**TG 19:0_18:1_20:1**

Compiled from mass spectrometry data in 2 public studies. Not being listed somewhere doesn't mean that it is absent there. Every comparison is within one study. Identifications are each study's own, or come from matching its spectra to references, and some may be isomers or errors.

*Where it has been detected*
- MIA PaCa-2 cells (Homo sapiens): 1 study
- PANC-1 cells (Homo sapiens): 1 study
- kidney (Mus musculus): 1 study
- testis (Mus musculus): 1 study